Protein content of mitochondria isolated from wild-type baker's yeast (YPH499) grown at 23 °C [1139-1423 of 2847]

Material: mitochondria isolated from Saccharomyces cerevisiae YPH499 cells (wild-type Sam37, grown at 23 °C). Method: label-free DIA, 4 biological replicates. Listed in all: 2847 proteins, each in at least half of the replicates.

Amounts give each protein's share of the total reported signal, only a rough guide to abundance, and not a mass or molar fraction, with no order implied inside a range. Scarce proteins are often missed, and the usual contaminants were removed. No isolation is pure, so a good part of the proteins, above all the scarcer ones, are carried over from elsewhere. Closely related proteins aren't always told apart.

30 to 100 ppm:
  AAT1 – Aspartate aminotransferase, mitochondrial [known location: mitochondrion]
  ABP1 – Actin-binding protein [known location: cytoplasm and cytoskeleton]
  ADH6 – NADP-dependent alcohol dehydrogenase 6 [known location: cytoplasm and nucleus]
  AGC1 – Mitochondrial aspartate-glutamate transporter AGC1 [known location: mitochondrion]
  AI2 – Putative COX1/OXI3 intron 2 protein [known location: mitochondrion]
  AI3 – Intron-encoded DNA endonuclease aI3 [known location: mitochondrion and membrane]
  AIF1 – Apoptosis-inducing factor 1 [known location: mitochondrion and nucleus]
  ALG12 – Dol-P-Man:Man(7)GlcNAc(2)-PP-Dol alpha-1,6-mannosyltransferase [known location: endoplasmic reticulum]
  ALG13 – UDP-N-acetylglucosamine transferase subunit ALG13 [known location: endoplasmic reticulum]
  ALR1 – Magnesium transporter ALR1 [known location: cell membrane]
  ANP1 – Mannan polymerase II complex ANP1 subunit [known location: endoplasmic reticulum and Golgi]
  APN1 – Apurinic-apyrimidinic endonuclease 1 [known location: nucleus]
  ARF1 – ADP-ribosylation factor 1 [known location: Golgi]
  ARP2 – Actin-related protein 2 [known location: cytoplasm and cytoskeleton]
  ARP7 – Actin-related protein 7 [known location: nucleus]
  ATG21 – Autophagy-related protein 21 [known location: cytoplasm and vacuole]
  ATP14 – ATP synthase subunit H, mitochondrial [known location: mitochondrion]
  ATP22 – Mitochondrial translation factor ATP22 [known location: mitochondrion]
  AVT1 – Vacuolar amino acid transporter 1 [known location: vacuole]
  BCY1 – cAMP-dependent protein kinase regulatory subunit [known location: cytoplasm and nucleus]
  BFR1 – Nuclear segregation protein BFR1
  BMH1 – Protein BMH1
  BUD3 – Bud site selection protein 3
  CAM1 – Elongation factor 1-gamma 1 [known location: cytoplasm and nucleus]
  CBF5 – H/ACA ribonucleoprotein complex subunit CBF5 [known location: nucleus and nucleolus]
  CBT1 – Cytochrome b termination protein 1 [known location: mitochondrion]
  CCT8 – T-complex protein 1 subunit theta [known location: cytoplasm]
  CDC1 – Cell division control protein 1 [known location: membrane]
  CDC9 – DNA ligase 1 [known location: mitochondrion and nucleus]
  CDS1 – Phosphatidate cytidylyltransferase [known location: endoplasmic reticulum and cytoplasmic vesicle]
  CHD1 – Chromo domain-containing protein 1 [known location: nucleus]
  CLU1 – Clustered mitochondria protein 1 [known location: cytoplasm]
  CMK2 – Calcium/calmodulin-dependent protein kinase II
  COQ2 – 4-hydroxybenzoate polyprenyltransferase, mitochondrial [known location: mitochondrion]
  COY1 – Protein CASP [known location: Golgi]
  CPP1 – Lipid-anchored plasma membrane protein CPP1 [known location: cell membrane]
  CPR5 – Peptidyl-prolyl cis-trans isomerase D [known location: endoplasmic reticulum]
  CRP1 – Cruciform DNA-recognizing protein 1
  CSA1 – CDC5 pindle pole body anchor protein 1 [known location: nucleus and cytoplasm]
  CSR2 – Transcription factor CSR2 [known location: cytoplasm and nucleus]
  CST26 – 2-acyl-1-lysophosphatidylinositol acyltransferase [known location: lipid droplet]
  CWH43 – Protein CWH43 [known location: cell membrane and endoplasmic reticulum]
  CWP1 – Cell wall protein CWP1 [known location: secreted and cell wall]
  DDP1 – Diphosphoinositol polyphosphate phosphohydrolase DDP1 [known location: cytoplasm and nucleus]
  DFG5 – Mannan endo-1,6-alpha-mannosidase DFG5 [known location: cell membrane]
  DPS1 – Aspartate--tRNA ligase, cytoplasmic [known location: cytoplasm]
  DSK2 – Ubiquitin domain-containing protein DSK2 [known location: nucleus]
  DSS1 – Exoribonuclease II, mitochondrial [known location: mitochondrion]
  EAP1 – Protein EAP1 [known location: cytoplasm]
  ECM21 – Protein ECM21 [known location: cytoplasm]
  EDE1 – EH domain-containing and endocytosis protein 1 [known location: cytoplasm]
  EMC4 – ER membrane protein complex subunit 4 [known location: endoplasmic reticulum]
  EMC5 – ER membrane protein complex subunit 5 [known location: endoplasmic reticulum]
  EMP47 – Protein EMP47 [known location: Golgi and endoplasmic reticulum]
  ENT4 – Epsin-4
  ENV9 – Probable oxidoreductase ENV9 [known location: lipid droplet and membrane]
  EPS1 – ER-retained PMA1-suppressing protein 1 [known location: endoplasmic reticulum]
  ERB1 – Ribosome biogenesis protein ERB1 [known location: nucleus and nucleolus]
  ERG1 – Squalene epoxidase ERG1 [known location: microsome membrane and endoplasmic reticulum]
  ERG10 – Acetyl-CoA acetyltransferase [known location: cytoplasm and cytosol]
  ERG13 – Hydroxymethylglutaryl-CoA synthase
  ERG20 – Farnesyl pyrophosphate synthase
  ERG7 – Lanosterol synthase ERG7 [known location: lipid droplet and endoplasmic reticulum]
  ERO1 – Endoplasmic oxidoreductin-1 [known location: endoplasmic reticulum]
  ERP4 – Protein ERP4 [known location: endoplasmic reticulum]
  ERV41 – ER-derived vesicles protein ERV41 [known location: endoplasmic reticulum and Golgi]
  ERV46 – ER-derived vesicles protein ERV46 [known location: endoplasmic reticulum and Golgi]
  ESS1 – Peptidyl-prolyl cis-trans isomerase ESS1 [known location: cytoplasm and nucleus]
  EXG2 – Glucan 1,3-beta-glucosidase 2 [known location: cell membrane]
  FAA2 – Long-chain-fatty-acid--CoA ligase 2 [known location: cytoplasm and peroxisome]
  FAR10 – Factor arrest protein 10 [known location: membrane]
  FAR8 – Factor arrest protein 8 [known location: cytoplasm and endoplasmic reticulum]
  FAT1 – Very long-chain fatty acid transport protein [known location: lipid droplet and cell membrane]
  FDH1 – Formate dehydrogenase 1 [known location: cytoplasm]
  FLC2 – Flavin carrier protein 2 [known location: endoplasmic reticulum]
  FMP27 – Protein FMP27, mitochondrial [known location: cell membrane and endoplasmic reticulum]
  FMP32 – Protein FMP32, mitochondrial [known location: mitochondrion and membrane]
  FPR3 – Peptidyl-prolyl cis-trans isomerase [known location: nucleus and nucleolus]
  FSH1 – Family of serine hydrolases 1 [known location: cytoplasm and nucleus]
  FUR1 – Uracil phosphoribosyltransferase
  FYV8 – Protein FYV8
  GAR1 – H/ACA ribonucleoprotein complex subunit GAR1 [known location: nucleus and nucleolus]
  GAS5 – 1,3-beta-glucanosyltransferase GAS5 [known location: secreted and cell wall]
  GDA1 – Guanosine-diphosphatase [known location: Golgi]
  GDH1 – NADP-specific glutamate dehydrogenase 1
  GDH2 – NAD-specific glutamate dehydrogenase
  GET3 – ATPase GET3 [known location: cytoplasm and endoplasmic reticulum]
  GFA1 – Glutamine--fructose-6-phosphate aminotransferase [isomerizing]
  GIS4 – Protein GIS4 [known location: cytoplasm]
  GLC7 – Serine/threonine-protein phosphatase PP1-2 [known location: cytoplasm and nucleus]
  GPD1 – Glycerol-3-phosphate dehydrogenase [NAD(+)] 1 [known location: cytoplasm and peroxisome]
  GPH1 – Glycogen phosphorylase [known location: cytoplasm and cytosol]
  GPI12 – N-acetylglucosaminyl-phosphatidylinositol de-N-acetylase [known location: endoplasmic reticulum]
  GRX7 – Monothiol glutaredoxin-7
  GUF1 – Translation factor GUF1, mitochondrial [known location: mitochondrion]
  GUS1 – Glutamate--tRNA ligase, cytoplasmic [known location: cytoplasm and mitochondrion]
  HEM25 – Mitochondrial glycine transporter [known location: mitochondrion]
  HER1 – HMG2-induced ER-remodeling protein 1 [known location: cytoplasm]
  HFA1 – Acetyl-CoA carboxylase, mitochondrial [known location: mitochondrion]
  HMF1 – Protein HMF1 [known location: cytoplasm and nucleus]
  HMI1 – ATP-dependent DNA helicase HMI1, mitochondrial [known location: mitochondrion]
  HMO1 – High mobility group protein 1 [known location: nucleus and nucleolus]
  HNT2 – Bis(5'-adenosyl)-triphosphatase [known location: cytoplasm and nucleus]
  HOC1 – Putative glycosyltransferase HOC1 [known location: Golgi]
  HRD3 – ERAD-associated E3 ubiquitin-protein ligase component HRD3 [known location: endoplasmic reticulum]
  HSL7 – Protein arginine N-methyltransferase HSL7 [known location: bud neck]
  HSV2 – SVP1-like protein 2 [known location: endosome membrane and prevacuolar compartment membrane]
  IDI1 – Isopentenyl-diphosphate delta-isomerase [known location: cytoplasm]
  IDP3 – Isocitrate dehydrogenase [NADP]
  ISU2 – Iron sulfur cluster assembly protein 2, mitochondrial [known location: mitochondrion]
  KAP123 – Importin subunit beta-4 [known location: cytoplasm and nucleus]
  KEL1 – Kelch repeat-containing protein 1
  KES1 – Oxysterol-binding protein homolog 4 [known location: cytoplasm and Golgi]
  KIN2 – Serine/threonine-protein kinase KIN2 [known location: cytoplasm and cell membrane]
  KOG1 – Target of rapamycin complex 1 subunit KOG1 [known location: cell membrane and vacuole]
  KTR3 – Probable mannosyltransferase KTR3 [known location: membrane]
  LAM6 – Membrane-anchored lipid-binding protein LAM6 [known location: endoplasmic reticulum]
  LAS17 – Proline-rich protein LAS17
  LHP1 – La protein homolog [known location: nucleus]
  LOA1 – Lysophosphatidic acid:oleoyl-CoA acyltransferase 1 [known location: lipid droplet and endoplasmic reticulum]
  LSM12 – Protein LSM12 [known location: cytoplasm and nucleus]
  LST8 – Target of rapamycin complex subunit LST8 [known location: cell membrane and vacuole]
  LYS1 – Saccharopine dehydrogenase [NAD(+), L-lysine-forming] [known location: peroxisome]
  LYS21/LYS20 – Homocitrate synthase, mitochondrial [known location: mitochondrion]
  MAM3 – Protein MAM3 [known location: vacuole]
  MCA1 – Metacaspase-1 [known location: cytoplasm and nucleus]
  MCM2 – DNA replication licensing factor MCM2 [known location: nucleus]
  MDJ2 – Mitochondrial DnaJ homolog 2 [known location: mitochondrion]
  MNE1 – Protein MNE1
  MNS1 – Endoplasmic reticulum mannosyl-oligosaccharide 1,2-alpha-mannosidase [known location: endoplasmic reticulum]
  MRM1 – rRNA methyltransferase 1, mitochondrial [known location: mitochondrion]
  MRP35 – Large ribosomal subunit protein bL35m [known location: mitochondrion]
  MRP8 – Uncharacterized protein MRP8 [known location: cytoplasm]
  MRS4 – Mitochondrial RNA-splicing protein MRS4 [known location: mitochondrion]
  MRT4 – Ribosome assembly factor MRT4 [known location: nucleus and nucleolus]
  MRX1 – MIOREX complex component 1 [known location: mitochondrion]
  MSH1 – DNA mismatch repair protein MSH1, mitochondrial [known location: mitochondrion]
  MSR1 – Arginine--tRNA ligase, mitochondrial [known location: mitochondrion]
  MSS18 – Protein MSS18 [known location: mitochondrion]
  MTQ1 – Mitochondrial MRF1 N(5)-glutamine methyltransferase MTQ1 [known location: mitochondrion]
  MXR1 – Peptide methionine sulfoxide reductase
  MXR2 – Peptide methionine sulfoxide reductase 2
  MYO3 – Myosin-3 [known location: cytoplasm and cytoskeleton]
  NAT2 – Putative N-terminal acetyltransferase 2 [known location: cytoplasm]
  NET1 – Nucleolar protein NET1 [known location: nucleus and nucleolus]
  NHP2 – H/ACA ribonucleoprotein complex subunit NHP2 [known location: nucleus and nucleolus]
  NIS1 – Protein NIS1 [known location: bud neck and cytoplasm]
  NOP4 – Nucleolar protein 4 [known location: nucleus and nucleolus]
  NOP56 – Nucleolar protein 56 [known location: nucleus and nucleolus]
  NPC2 – Phosphatidylglycerol/phosphatidylinositol transfer protein [known location: vacuole]
  NSG1 – Protein NSG1 [known location: endoplasmic reticulum]
  NSR1 – Nuclear localization sequence-binding protein [known location: nucleus and nucleolus]
  NUP116 – Nucleoporin NUP116/NSP116 [known location: nucleus and nuclear pore complex]
  NUP192 – Nucleoporin NUP192 [known location: nucleus and nuclear pore complex]
  NUP60 – Nucleoporin NUP60 [known location: nucleus and nuclear pore complex]
  NUP82 – Nucleoporin NUP82 [known location: nucleus and nuclear pore complex]
  OSH6 – Oxysterol-binding protein homolog 6 [known location: cytoplasm and cell membrane]
  OSH7 – Oxysterol-binding protein homolog 7 [known location: cytoplasm and cell membrane]
  OST1 – Dolichyl-diphosphooligosaccharide--protein glycosyltransferase subunit 1 [known location: endoplasmic reticulum]
  PAL1 – Protein PAL1 [known location: cell membrane]
  PAN5 – 2-dehydropantoate 2-reductase
  PCD1 – Peroxisomal coenzyme A diphosphatase 1, peroxisomal [known location: peroxisome]
  PCK1 – Phosphoenolpyruvate carboxykinase (ATP)
  PDR15 – ATP-dependent permease PDR15 [known location: membrane]
  PET111 – Protein PET111, mitochondrial [known location: mitochondrion]
  PET122 – Protein PET122, mitochondrial [known location: mitochondrion]
  PET130 – Protein PET130 [known location: mitochondrion]
  PET494 – COX3 mRNA-specific translational activator PET494 [known location: mitochondrion]
  PEX29 – Peroxisomal membrane protein PEX29 [known location: peroxisome]
  PEX4 – Ubiquitin-conjugating enzyme E2-21 kDa [known location: peroxisome]
  PFF1 – Vacuolar membrane protease [known location: vacuole]
  PFK2 – ATP-dependent 6-phosphofructokinase subunit beta [known location: cytoplasm and mitochondrion]
  PGA2 – Processing of GAS1 and ALP protein 2 [known location: endoplasmic reticulum and nucleus]
  PGA3 – Plasma membrane-associated coenzyme Q6 reductase PGA3 [known location: cell membrane and endoplasmic reticulum]
  PGS1 – CDP-diacylglycerol--glycerol-3-phosphate 3-phosphatidyltransferase [known location: mitochondrion]
  PHO91 – Low-affinity phosphate transporter PHO91 [known location: vacuole]
  PIB2 – Glutamine sensor PIB2 [known location: vacuole]
  PIS1 – CDP-diacylglycerol--inositol 3-phosphatidyltransferase [known location: microsome membrane and endoplasmic reticulum]
  PKP1 – [Pyruvate dehydrogenase (acetyl-transferring)] kinase 1, mitochondrial [known location: mitochondrion]
  PMT7 – Probable dolichyl-phosphate-mannose--protein mannosyltransferase 7 [known location: endoplasmic reticulum]
  PNC1 – Nicotinamidase [known location: cytoplasm and nucleus]
  PPN1 – Endopolyphosphatase [known location: vacuole and cytoplasm]
  PPZ1 – Serine/threonine-protein phosphatase PP-Z1
  PRE6 – Proteasome subunit alpha type-4 [known location: cytoplasm and nucleus]
  PUF3 – mRNA-binding protein PUF3 [known location: mitochondrion and cytoplasm]
  PUS4 – tRNA pseudouridine synthase 4 [known location: nucleus and mitochondrion]
  PXA1 – Peroxisomal long-chain fatty acid import protein 2 [known location: peroxisome]
  PXP1 – 2-hydroxyacyl-CoA lyase [known location: cytoplasm and peroxisome]
  RGD1 – RHO GTPase-activating protein RGD1 [known location: cytoplasm]
  RHO4 – GTP-binding protein RHO4 [known location: cell membrane]
  RMD8 – Sporulation protein RMD8 [known location: membrane]
  RPL16B – Large ribosomal subunit protein uL13B [known location: cytoplasm]
  RPL37A – Large ribosomal subunit protein eL37A [known location: cytoplasm]
  RPL5 – Large ribosomal subunit protein uL18 [known location: cytoplasm and nucleus]
  RPN10 – 26S proteasome regulatory subunit RPN10
  RPP2A – Large ribosomal subunit protein P2A [known location: cytoplasm]
  RPS10B/RPS10A – Small ribosomal subunit protein eS10B [known location: cytoplasm]
  RPS26A – Small ribosomal subunit protein eS26A [known location: cytoplasm]
  RPT1 – 26S proteasome regulatory subunit 7 homolog [known location: cytoplasm and nucleus]
  RPT6 – 26S proteasome regulatory subunit 8 homolog [known location: cytoplasm and nucleus]
  SAM2/SAM1 – S-adenosylmethionine synthase 2
  SBH2 – Protein transport protein SBH2 [known location: endoplasmic reticulum]
  SCM4 – Protein SCM4 [known location: membrane]
  SCP160 – Protein SCP160 [known location: endoplasmic reticulum and nucleus]
  SCW4 – Probable family 17 glucosidase SCW4 [known location: secreted and cell wall]
  SEC13 – Protein transport protein SEC13 [known location: cytoplasmic vesicle and copii-coated vesicle membrane]
  SEC21 – Coatomer subunit gamma [known location: cytoplasm and Golgi]
  SEC23 – Protein transport protein SEC23 [known location: cytoplasmic vesicle and copii-coated vesicle membrane]
  SEC53 – Phosphomannomutase [known location: cytoplasm]
  SEN2 – tRNA-splicing endonuclease subunit SEN2 [known location: nucleus and endomembrane system]
  SES1 – Serine--tRNA ligase, cytoplasmic [known location: cytoplasm and cytosol]
  SHE9 – Sensitive to high expression protein 9, mitochondrial [known location: mitochondrion]
  SIL1 – Nucleotide exchange factor SIL1 [known location: endoplasmic reticulum]
  SKG1 – Suppressor of lethality of KEX2 GAS1 double null mutant protein 1 [known location: cell membrane and bud membrane]
  SLA2 – Protein SLA2 [known location: cell membrane and cytoplasm]
  SLN1 – Osmosensing histidine protein kinase SLN1 [known location: cell membrane]
  SNL1 – HSP70 co-chaperone SNL1 [known location: endoplasmic reticulum and nucleus]
  SNZ1 – Pyridoxal 5'-phosphate synthase subunit SNZ1
  SOV1 – Protein SOV1, mitochondrial [known location: mitochondrion]
  SPC42 – Spindle pole body component SPC42 [known location: nucleus and cytoplasm]
  SPO14 – Phospholipase D1
  SPO73 – Sporulation-specific protein 73 [known location: cytoplasm and prospore membrane]
  SRM1 – Guanine nucleotide exchange factor SRM1 [known location: nucleus]
  SRP1 – Importin subunit alpha [known location: cytoplasm and perinuclear region]
  STM1 – Suppressor protein STM1 [known location: cytoplasm and nucleus]
  STV1 – V-type proton ATPase subunit a, Golgi isoform [known location: endosome membrane and Golgi]
  SUP45 – Eukaryotic peptide chain release factor subunit 1 [known location: cytoplasm]
  SUR2 – Sphingolipid C4-hydroxylase SUR2 [known location: endoplasmic reticulum]
  TAF14 – Transcription initiation factor TFIID subunit 14 [known location: nucleus]
  TAL1 – Transaldolase
  TGL4 – Triacylglycerol lipase 4 [known location: lipid droplet]
  THI7 – Thiamine transporter [known location: membrane]
  TIF3 – Eukaryotic translation initiation factor 4B
  TOP2 – DNA topoisomerase 2 [known location: nucleus]
  TOR2 – Serine/threonine-protein kinase TOR2 [known location: cell membrane and vacuole]
  TOS1 – Probable circularly permuted 1,3-beta-glucanase TOS1 [known location: secreted and cell wall]
  TRM1 – tRNA (guanine(26)-N(2))-dimethyltransferase, mitochondrial [known location: mitochondrion and nucleus]
  TRM5 – tRNA (guanine(37)-N(1))-methyltransferase [known location: mitochondrion and nucleus]
  TSC13 – Very-long-chain enoyl-CoA reductase [known location: endoplasmic reticulum]
  UBA1 – Ubiquitin-activating enzyme E1 1 [known location: cytoplasm and nucleus]
  UGP1 – UTP--glucose-1-phosphate uridylyltransferase
  ULP1 – Ubiquitin-like-specific protease 1
  URA8 – CTP synthase 2 [known location: cytoplasm]
  USA1 – U1 SNP1-associating protein 1 [known location: endoplasmic reticulum]
  VBA4 – Vacuolar basic amino acid transporter 4 [known location: vacuole]
  VHC1 – Vacuolar cation-chloride cotransporter 1 [known location: vacuole]
  VID27 – Vacuolar import and degradation protein 27 [known location: cytoplasm]
  VMA8 – V-type proton ATPase subunit D [known location: vacuole]
  VPS35 – Vacuolar protein sorting-associated protein 35 [known location: membrane]
  VTC3 – Vacuolar transporter chaperone 3 complex subunit 3 [known location: vacuole and cytoplasm]
  WWM1 – WW domain-containing protein WWM1 [known location: cytoplasm and nucleus]
  XRN1 – 5'-3' exoribonuclease 1 [known location: cytoplasm and perinuclear region]
  YAP1802 – Clathrin coat assembly protein AP180B [known location: bud and bud neck]
  YBR230W-A – Uncharacterized protein YBR230W-A
  YBR287W – Uncharacterized transporter YBR287W [known location: membrane]
  YCH1 – CDC25-like phosphatase YCH1 [known location: cytoplasm and nucleus]
  YCR043C – Uncharacterized protein YCR043C
  YDR338C – Uncharacterized transporter YDR338C [known location: membrane]
  YDR341C – Arginine--tRNA ligase, cytoplasmic [known location: cytoplasm and cytosol]
  YEA6 – Mitochondrial nicotinamide adenine dinucleotide transporter 2 [known location: mitochondrion]
  YEL043W – Uncharacterized protein YEL043W
  YFR018C – Uncharacterized protein YFR018C
  YGL140C – Uncharacterized membrane protein YGL140C [known location: membrane]
  YHL018W – Putative pterin-4-alpha-carbinolamine dehydratase
  YHR045W – Putative uncharacterized protein YHR045W [known location: membrane]
  YHR052W-A – Dubious open reading frame
  YKL162C – Protein arginine methyltransferase NDUFAF7 homolog, mitochondrial [known location: mitochondrion]
  YKT6 – Synaptobrevin homolog YKT6 [known location: cell membrane]
  YLR225C – Uncharacterized SVF1-like protein YLR225C [known location: cytoplasm]
  YLR281C – Uncharacterized peptide chain release factor-like protein YLR281C, mitochondrial [known location: mitochondrion]
  YLR283W – Uncharacterized protein YLR283W, mitochondrial [known location: mitochondrion]
  YMR124W – Uncharacterized protein YMR124W
  YMR130W – Uncharacterized protein YMR130W
  YMR209C – Uncharacterized protein YMR209C [known location: membrane]
  YMR295C – Uncharacterized protein YMR295C
  YOS9 – Protein OS-9 homolog [known location: endoplasmic reticulum]
  YPK2 – Serine/threonine-protein kinase YPK2/YKR2 [known location: cytoplasm]
  YPK9 – Vacuolar cation-transporting ATPase YPK9 [known location: vacuole]
  YPL225W – Protein PBDC1 homolog [known location: cytoplasm]
  YPP1 – Cargo-transport protein YPP1 [known location: cytoplasmic granule and cell membrane]
  YPR098C – Uncharacterized mitochondrial outer membrane protein YPR098C [known location: mitochondrion]
  YPT10 – GTP-binding protein YPT10 [known location: cell membrane and vesicle]
  YPT32 – GTP-binding protein YPT32/YPT11 [known location: Golgi]
  YPT6 – GTP-binding protein YPT6 [known location: cell membrane]
  YRO2 – Protein YRO2 [known location: membrane]